## Prenylated protein capture by farnesyl-azide labeling in human NCI-H2009 lung cancer cells

Proteins that receive a farnesyl lipid were tagged in living NCI-H2009 lung adenocarcinoma cells by supplying an azido analogue of farnesyl alcohol after statin pretreatment. The tag was linked to biotin by copper-catalysed click chemistry and the labeled proteins were pulled down with avidin beads. Pull-downs from cells grown without the probe serve as the background control.

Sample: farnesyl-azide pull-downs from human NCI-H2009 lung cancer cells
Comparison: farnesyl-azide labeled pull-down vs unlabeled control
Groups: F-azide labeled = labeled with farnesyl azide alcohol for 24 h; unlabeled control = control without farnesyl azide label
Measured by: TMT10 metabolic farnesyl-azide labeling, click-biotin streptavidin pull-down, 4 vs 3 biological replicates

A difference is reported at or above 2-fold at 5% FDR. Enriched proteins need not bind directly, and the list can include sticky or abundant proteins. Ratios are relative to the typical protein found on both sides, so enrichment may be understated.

Of 3402 proteins compared, 5 were enriched.

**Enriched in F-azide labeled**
{"gene name": "PEX19", "accession": "P40855", "factor": "3.3-fold", "replicates agreeing": "4/4"}
{"gene name": "PTP4A1", "accession": "Q93096", "factor": "2.6-fold", "replicates agreeing": "4/4"}
{"gene name": "RAP2A", "accession": "P10114", "factor": "2.6-fold", "replicates agreeing": "4/4"}
{"gene name": "DNAJA2", "accession": "O60884", "factor": "2.4-fold", "replicates agreeing": "4/4"}
{"gene name": "RHEB", "accession": "Q15382", "factor": "2.2-fold", "replicates agreeing": "4/4"}

Among the enriched proteins, all of these end in CaaX-type prenylation signals: PEX19, the phosphatase PTP4A1, RAP2A, DNAJA2 and the mTORC1 activator RHEB. PTP4A1, also called PRL-1, is a farnesylated phosphatase whose membrane attachment depends on this modification.